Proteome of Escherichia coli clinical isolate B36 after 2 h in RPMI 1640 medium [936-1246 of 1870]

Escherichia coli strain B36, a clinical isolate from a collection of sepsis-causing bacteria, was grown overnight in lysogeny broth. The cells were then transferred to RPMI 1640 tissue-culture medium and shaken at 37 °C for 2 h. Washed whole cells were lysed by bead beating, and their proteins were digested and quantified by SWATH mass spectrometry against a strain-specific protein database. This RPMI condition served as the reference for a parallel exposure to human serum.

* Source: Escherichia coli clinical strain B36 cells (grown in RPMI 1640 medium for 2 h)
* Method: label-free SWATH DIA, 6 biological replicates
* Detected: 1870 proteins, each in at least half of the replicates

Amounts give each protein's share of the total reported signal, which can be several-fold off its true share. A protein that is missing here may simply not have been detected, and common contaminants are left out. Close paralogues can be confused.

| symbol | protein name | share (ppm) |
| --- | --- | --- |
| yedD | Uncharacterized lipoprotein YedD | 79 |
| yraI | Probable fimbrial chaperone YraI | 79 |
| mnmE | tRNA modification GTPase MnmE | 79 |
| thyA | Thymidylate synthase | 79 |
| asmA | Protein AsmA | 79 |
| btuB | Vitamin B12 transporter BtuB | 79 |
| fsaA | Fructose-6-phosphate aldolase 1 | 78 |
| preA | NAD-dependent dihydropyrimidine dehydrogenase subunit PreA | 78 |
| nagC | DNA-binding transcriptional dual regulator NagC | 78 |
| gsiB | Glutathione-binding protein GsiB | 78 |
| yebY | Uncharacterized protein YebY | 77 |
| yeeN | Probable transcriptional regulatory protein YeeN | 77 |
| mlaA | Intermembrane phospholipid transport system lipoprotein MlaA | 77 |
| yjdI | Uncharacterized protein YjdI | 77 |
| artJ | ABC transporter arginine-binding protein 1 | 76 |
| yihX | Alpha-D-glucose 1-phosphate phosphatase YihX | 76 |
| proX | Glycine betaine/proline betaine-binding periplasmic protein | 75 |
| patZ | Peptidyl-lysine N-acetyltransferase PatZ | 75 |
| pssA | CDP-diacylglycerol--serine O-phosphatidyltransferase PssA | 75 |
| oppD | Oligopeptide transport ATP-binding protein OppD | 75 |
| gcvR | Glycine cleavage system transcriptional repressor | 75 |
| rplW | Large ribosomal subunit protein uL23 | 75 |
| mcrB | Type IV methyl-directed restriction enzyme EcoKMcrB subunit | 75 |
| codA | Cytosine deaminase | 74 |
| pyrE | Orotate phosphoribosyltransferase | 74 |
| era | GTPase Era | 74 |
| hxpB | Hexitol phosphatase B | 74 |
| cyoB | Cytochrome bo(3) ubiquinol oxidase subunit 1 | 74 |
| htpX | Protease HtpX | 74 |
| yjdM | Protein YjdM | 74 |
| wecE | dTDP-4-amino-4,6-dideoxygalactose transaminase | 73 |
| ubiD | 3-octaprenyl-4-hydroxybenzoate carboxy-lyase | 73 |
| rph | Truncated inactive ribonuclease PH | 73 |
| malQ | 4-alpha-glucanotransferase | 72 |
| glk | Glucokinase | 72 |
| tehB | Tellurite methyltransferase | 72 |
| ydcS | Bifunctional polyhydroxybutyrate synthase / ABC transporter periplasmic binding protein | 72 |
| purR | HTH-type transcriptional repressor PurR | 72 |
| bcsC | Cellulose synthase operon protein C | 72 |
| ybaK | Cys-tRNA(Pro)/Cys-tRNA(Cys) deacylase YbaK | 72 |
| metH | Methionine synthase | 71 |
| mutL | DNA mismatch repair protein MutL | 71 |
| aroD | 3-dehydroquinate dehydratase | 70 |
| csrA | Carbon storage regulator | 69 |
| arnB | UDP-4-amino-4-deoxy-L-arabinose--oxoglutarate aminotransferase | 69 |
| ycgL | Protein YcgL | 69 |
| ptsN | Nitrogen regulatory protein | 69 |
| ugpQ | Glycerophosphodiester phosphodiesterase, cytoplasmic | 69 |
| hxpA | Hexitol phosphatase A | 68 |
| hemE | Uroporphyrinogen decarboxylase | 68 |
| hsdR | Type I restriction enzyme EcoKI endonuclease subunit | 68 |
| yajL | Protein/nucleic acid deglycase 3 | 68 |
| yheS | Probable ATP-binding protein YheS | 67 |
| mdoH | Glucans biosynthesis glucosyltransferase H | 67 |
| yfaY | NMN amidohydrolase-like protein YfaY | 66 |
| truD | tRNA pseudouridine synthase D | 66 |
| msrC | Free methionine-R-sulfoxide reductase | 66 |
| rclA | Probable pyridine nucleotide-disulfide oxidoreductase RclA | 66 |
| hisB | Histidine biosynthesis bifunctional protein HisB | 66 |
| hmp | Flavohemoprotein | 66 |
| yigL | Pyridoxal phosphate phosphatase YigL | 66 |
| ytfP | Gamma-glutamylcyclotransferase family protein YtfP | 66 |
| lepB | Signal peptidase I | 66 |
| appA | Phytase AppA | 66 |
| sbcB | Exodeoxyribonuclease I | 65 |
| lipA | Lipoyl synthase | 65 |
| sbmC | DNA gyrase inhibitor | 65 |
| dedD | Cell division protein DedD | 65 |
| cnoX | Chaperedoxin | 65 |
| yjjI | Uncharacterized protein YjjI | 64 |
| otsB | Trehalose-6-phosphate phosphatase | 64 |
| rcsF | Outer membrane lipoprotein RcsF | 64 |
| rmf | Ribosome modulation factor | 63 |
| ymjC | Protein YmjC | 63 |
| sdaB | L-serine dehydratase 2 | 63 |
| sppA | Protease 4 | 63 |
| tsaE | tRNA threonylcarbamoyladenosine biosynthesis protein TsaE | 63 |
| gloB | Hydroxyacylglutathione hydrolase GloB | 63 |
| hcxB | Hydroxycarboxylate dehydrogenase B | 63 |
| fabR | HTH-type transcriptional repressor FabR | 62 |
| tsaC | Threonylcarbamoyl-AMP synthase | 62 |
| yccX | Acylphosphatase | 62 |
| purK | N5-carboxyaminoimidazole ribonucleotide synthase | 62 |
| hemN | Oxygen-independent coproporphyrinogen III oxidase | 62 |
| cysG | Siroheme synthase | 62 |
| uup | ATP-binding protein Uup | 62 |
| mlaF | Intermembrane phospholipid transport system ATP-binding protein MlaF | 62 |
| prmA | Ribosomal protein L11 methyltransferase | 62 |
| argH | Argininosuccinate lyase | 61 |
| zraP | Signaling pathway modulator ZraP | 61 |
| prmB | Ribosomal protein uL3 glutamine methyltransferase | 61 |
| allR | HTH-type transcriptional repressor AllR | 61 |
| yddE | Uncharacterized isomerase YddE | 61 |
| folC | Dihydrofolate synthase/folylpolyglutamate synthase | 61 |
| oppF | Oligopeptide transport ATP-binding protein OppF | 60 |
| gnsA | Protein GnsA | 60 |
| yjhU | Uncharacterized transcriptional regulator YjhU | 60 |
| ybaA | Uncharacterized protein YbaA | 60 |
| ftsN | Cell division protein FtsN | 60 |
| ybdF | Uncharacterized protein YbdF | 60 |
| cueO | Multicopper oxidase CueO | 60 |
| trkA | Trk system potassium uptake protein TrkA | 60 |
| csdE | Sulfur acceptor protein CsdE | 59 |
| yghX | Putative hydrolase fragment YghX | 59 |
| aroC | Chorismate synthase | 59 |
| lpxD | UDP-3-O-(3-hydroxymyristoyl)glucosamine N-acyltransferase | 59 |
| nagZ | Beta-hexosaminidase | 59 |
| ubiI | 2-octaprenylphenol hydroxylase | 59 |
| mgsA | Methylglyoxal synthase | 58 |
| cusA | Cation efflux system protein CusA | 58 |
| ydcF | Protein YdcF | 58 |
| aroE | Shikimate dehydrogenase (NADP(+)) | 58 |
| uvrD | DNA helicase II | 58 |
| loiP | Metalloprotease LoiP | 58 |
| pqiC | Intermembrane transport lipoprotein PqiC | 57 |
| rluB | Ribosomal large subunit pseudouridine synthase B | 57 |
| ybfF | Esterase YbfF | 57 |
| fdx | 2Fe-2S ferredoxin | 56 |
| ftsE | Cell division ATP-binding protein FtsE | 56 |
| focA | Formate channel FocA | 56 |
| yqgE | UPF0301 protein YqgE | 56 |
| yiaD | Probable lipoprotein YiaD | 56 |
| gdhA | NADP-specific glutamate dehydrogenase | 55 |
| evgA | DNA-binding transcriptional activator EvgA | 55 |
| fldA | Flavodoxin 1 | 55 |
| ilvG | Acetolactate synthase isozyme 2 large subunit | 55 |
| pheA | Bifunctional chorismate mutase/prephenate dehydratase | 55 |
| fadH | 2,4-dienoyl-CoA reductase [(2E)-enoyl-CoA-producing] | 55 |
| selB | Selenocysteine-specific elongation factor | 54 |
| mgtA | Magnesium-transporting ATPase, P-type 1 | 54 |
| tabA | Toxin-antitoxin biofilm protein TabA | 54 |
| zapD | Cell division protein ZapD | 54 |
| mukF | Chromosome partition protein MukF | 54 |
| wzzE | ECA polysaccharide chain length modulation protein | 54 |
| yqjE | Inner membrane protein YqjE | 53 |
| yajG | Uncharacterized lipoprotein YajG | 53 |
| ycaO | Ribosomal protein S12 methylthiotransferase accessory factor YcaO | 53 |
| potA | Spermidine/putrescine import ATP-binding protein PotA | 53 |
| dsdA | D-serine dehydratase | 53 |
| mdaB | NADPH:quinone oxidoreductase MdaB | 53 |
| rsmA | Ribosomal RNA small subunit methyltransferase A | 52 |
| iscU | Iron-sulfur cluster assembly scaffold protein IscU | 52 |
| gntR | HTH-type transcriptional regulator GntR | 52 |
| alaA | Glutamate-pyruvate aminotransferase AlaA | 52 |
| kdgK | 2-dehydro-3-deoxygluconokinase | 52 |
| msbA | ATP-dependent lipid A-core flippase | 52 |
| nanK | N-acetylmannosamine kinase | 52 |
| dgcE | Probable diguanylate cyclase DgcE | 52 |
| mnmG | tRNA uridine 5-carboxymethylaminomethyl modification enzyme MnmG | 51 |
| folE | GTP cyclohydrolase 1 | 51 |
| ybdK | Putative glutamate--cysteine ligase 2 | 51 |
| purN | Phosphoribosylglycinamide formyltransferase | 51 |
| ygjR | Uncharacterized oxidoreductase YgjR | 51 |
| lexA | LexA repressor | 51 |
| rsgA | Small ribosomal subunit biogenesis GTPase RsgA | 51 |
| lpp | Major outer membrane lipoprotein Lpp | 51 |
| yeiE | Uncharacterized HTH-type transcriptional regulator YeiE | 51 |
| ccmE | Cytochrome c-type biogenesis protein CcmE | 51 |
| emrA | Multidrug export protein EmrA | 51 |
| glpC | Anaerobic glycerol-3-phosphate dehydrogenase subunit C | 51 |
| lhgD | L-2-hydroxyglutarate dehydrogenase | 51 |
| nfsB | Oxygen-insensitive NAD(P)H nitroreductase | 51 |
| rimM | Ribosome maturation factor RimM | 51 |
| hfq | RNA-binding protein Hfq | 50 |
| hisG | ATP phosphoribosyltransferase | 50 |
| parE | DNA topoisomerase 4 subunit B | 50 |
| hypE | Carbamoyl dehydratase HypE | 50 |
| uvrY | Response regulator UvrY | 50 |
| rhlE | ATP-dependent RNA helicase RhlE | 50 |
| yafJ | Putative glutamine amidotransferase YafJ | 49 |
| sufS | Cysteine desulfurase | 49 |
| pcm | Protein-L-isoaspartate O-methyltransferase | 49 |
| queF | NADPH-dependent 7-cyano-7-deazaguanine reductase | 49 |
| dnaB | Replicative DNA helicase DnaB | 49 |
| ybbA | Uncharacterized ABC transporter ATP-binding protein YbbA | 49 |
| ycbX | Uncharacterized protein YcbX | 49 |
| rarA | Replication-associated recombination protein A | 48 |
| rsuA | Ribosomal small subunit pseudouridine synthase A | 48 |
| kdsC | 3-deoxy-D-manno-octulosonate 8-phosphate phosphatase KdsC | 48 |
| folP | Dihydropteroate synthase | 48 |
| rlmE | Ribosomal RNA large subunit methyltransferase E | 48 |
| cheY | Chemotaxis protein CheY | 48 |
| ybgA | Uncharacterized protein YbgA | 48 |
| trxC | Thioredoxin 2 | 48 |
| rof | Protein rof | 47 |
| ispF | 2-C-methyl-D-erythritol 2,4-cyclodiphosphate synthase | 47 |
| murQ | N-acetylmuramic acid 6-phosphate etherase | 47 |
| hisA | 1-(5-phosphoribosyl)-5-[(5-phosphoribosylamino)methylideneamino] imidazole-4-carboxamide isomerase | 47 |
| nadC | Nicotinate-nucleotide pyrophosphorylase [carboxylating] | 47 |
| arnA | Bifunctional polymyxin resistance protein ArnA | 47 |
| speF | Inducible ornithine decarboxylase | 46 |
| sapF | Putrescine export system ATP-binding protein SapF | 46 |
| mnmA | tRNA-specific 2-thiouridylase MnmA | 46 |
| glpT | Glycerol-3-phosphate transporter | 46 |
| rbsK | Ribokinase | 46 |
| nudJ | Phosphatase NudJ | 46 |
| thiL | Thiamine-monophosphate kinase | 46 |
| rlmI | Ribosomal RNA large subunit methyltransferase I | 45 |
| tsaD | tRNA N6-adenosine threonylcarbamoyltransferase | 45 |
| cpxP | Periplasmic protein CpxP | 45 |
| ulaR | HTH-type transcriptional regulator UlaR | 45 |
| trmJ | tRNA (cytidine/uridine-2'-O-)-methyltransferase TrmJ | 45 |
| ycdY | Chaperone protein YcdY | 45 |
| iscA | Iron-binding protein IscA | 45 |
| ynjB | Protein YnjB | 45 |
| nlpA | Lipoprotein 28 | 45 |
| yjbQ | UPF0047 protein YjbQ | 45 |
| yafC | Uncharacterized HTH-type transcriptional regulator YafC | 44 |
| tesA | Thioesterase 1/protease 1/lysophospholipase L1 | 44 |
| ybiW | Probable dehydratase YbiW | 44 |
| murI | Glutamate racemase | 44 |
| yqfB | N(4)-acetylcytidine amidohydrolase | 44 |
| uxuB | D-mannonate oxidoreductase | 44 |
| fhuA | Ferrichrome outer membrane transporter/phage receptor | 44 |
| ispH | 4-hydroxy-3-methylbut-2-enyl diphosphate reductase | 44 |
| dhaL | PEP-dependent dihydroxyacetone kinase, ADP-binding subunit DhaL | 43 |
| corC | Magnesium and cobalt efflux protein CorC | 43 |
| yqjK | Uncharacterized protein YqjK | 43 |
| glnE | Bifunctional glutamine synthetase adenylyltransferase/adenylyl-removing enzyme | 43 |
| metR | HTH-type transcriptional regulator MetR | 43 |
| nadR | Trifunctional NAD biosynthesis/regulator protein NadR | 43 |
| hisF | Imidazole glycerol phosphate synthase subunit HisF | 43 |
| hisC | Histidinol-phosphate aminotransferase | 43 |
| ygdG | Flap endonuclease Xni | 42 |
| yaaA | DNA-binding and peroxide stress resistance protein YaaA | 42 |
| queA | S-adenosylmethionine:tRNA ribosyltransferase-isomerase | 42 |
| rlmN | Dual-specificity RNA methyltransferase RlmN | 42 |
| udk | Uridine kinase | 42 |
| dnaA | Chromosomal replication initiator protein DnaA | 42 |
| phrB | Deoxyribodipyrimidine photo-lyase | 42 |
| gsk | Guanosine-inosine kinase | 42 |
| rcnB | Nickel/cobalt homeostasis protein RcnB | 41 |
| fabY | Probable acyltransferase FabY | 41 |
| msrP | Protein-methionine-sulfoxide reductase catalytic subunit MsrP | 41 |
| yibF | Uncharacterized GST-like protein YibF | 41 |
| ycaR | UPF0434 protein YcaR | 41 |
| nirD | Nitrite reductase (NADH) small subunit | 41 |
| kch | Voltage-gated potassium channel Kch | 41 |
| ubiG | Ubiquinone biosynthesis O-methyltransferase | 41 |
| yhhW | Quercetin 2,3-dioxygenase | 41 |
| ycbJ | Uncharacterized protein YcbJ | 41 |
| metL | Bifunctional aspartokinase/homoserine dehydrogenase 2 | 41 |
| ispD | 2-C-methyl-D-erythritol 4-phosphate cytidylyltransferase | 40 |
| nfsA | Oxygen-insensitive NADPH nitroreductase | 40 |
| yohF | Uncharacterized oxidoreductase YohF | 40 |
| cspD | Cold shock-like protein CspD | 40 |
| yceM | Putative oxidoreductase YceM | 40 |
| mltB | Membrane-bound lytic murein transglycosylase B | 40 |
| pcnB | Poly(A) polymerase I | 40 |
| yadG | Uncharacterized ABC transporter ATP-binding protein YadG | 40 |
| treR | HTH-type transcriptional regulator TreR | 40 |
| letB | Lipophilic envelope-spanning tunnel protein B | 40 |
| cmoA | Carboxy-S-adenosyl-L-methionine synthase | 40 |
| lldD | L-lactate dehydrogenase | 39 |
| sbcC | Nuclease SbcCD subunit C | 39 |
| yceD | Large ribosomal RNA subunit accumulation protein YceD | 39 |
| rdgC | Recombination-associated protein RdgC | 39 |
| rimO | Ribosomal protein uS12 methylthiotransferase RimO | 39 |
| yhfA | Protein YhfA | 39 |
| nsrR | HTH-type transcriptional repressor NsrR | 39 |
| cutC | PF03932 family protein CutC | 39 |
| yihI | Der GTPase-activating protein YihI | 39 |
| ribA | GTP cyclohydrolase-2 | 39 |
| astE | Succinylglutamate desuccinylase | 38 |
| waaF | Lipopolysaccharide heptosyltransferase 2 | 38 |
| mipA | MltA-interacting protein | 38 |
| tmk | Thymidylate kinase | 38 |
| lpxC | UDP-3-O-acyl-N-acetylglucosamine deacetylase | 38 |
| gltL | Glutamate/aspartate import ATP-binding protein GltL | 38 |
| dcm | DNA-cytosine methyltransferase | 38 |
| pdxA | 4-hydroxythreonine-4-phosphate dehydrogenase | 38 |
| betA | Oxygen-dependent choline dehydrogenase | 38 |
| rihC | Non-specific ribonucleoside hydrolase RihC | 38 |
| zur | Zinc uptake regulation protein | 37 |
| hscB | Co-chaperone protein HscB | 37 |
| lolD | Lipoprotein-releasing system ATP-binding protein LolD | 37 |
| thrB | Homoserine kinase | 37 |
| nanE | Putative N-acetylmannosamine-6-phosphate 2-epimerase | 37 |
| tgt | Queuine tRNA-ribosyltransferase | 37 |
| surE | 5'/3'-nucleotidase SurE | 37 |
| lpxM | Lipid A biosynthesis myristoyltransferase | 37 |
| cysN | Sulfate adenylyltransferase subunit 1 | 36 |
| speC | Constitutive ornithine decarboxylase | 36 |
| nlpE | Lipoprotein NlpE | 36 |
| fpr | Flavodoxin/ferredoxin--NADP reductase | 36 |
| moaE | Molybdopterin synthase catalytic subunit | 36 |
| lsrR | Transcriptional regulator LsrR | 36 |
| flu | Antigen 43 | 36 |
| proXp-y | Multifunctional Ser/Thr-tRNA deacylase ProXp-y | 36 |
| mukE | Chromosome partition protein MukE | 36 |
| coaD | Phosphopantetheine adenylyltransferase | 35 |
| chaB | Putative cation transport regulator ChaB | 35 |
| ypfJ | Uncharacterized protein YpfJ | 35 |
| fadL | Long-chain fatty acid transport protein | 35 |
| ccdB | Toxin CcdB | 35 |
| nanQ | N-acetylneuraminate anomerase NanQ | 35 |
| tolA | Tol-Pal system protein TolA | 35 |
| queE | 7-carboxy-7-deazaguanine synthase | 35 |
| helD | DNA helicase IV | 34 |
| secY | Protein translocase subunit SecY | 34 |
| yjiA | Zinc chaperone YjiA | 34 |
| srkA | Stress response kinase A | 34 |
| ycgM | Oxaloacetate tautomerase YcgM | 34 |
| pdeL | Cyclic di-GMP phosphodiesterase PdeL | 34 |
| mioC | Protein MioC | 34 |
| cusF | Cation efflux system protein CusF | 34 |
| fis | DNA-binding protein Fis | 34 |
| dapE | Succinyl-diaminopimelate desuccinylase | 34 |
| melA | Alpha-galactosidase | 34 |
| yaiA | Uncharacterized protein YaiA | 34 |
| cnu | OriC-binding nucleoid-associated protein | 34 |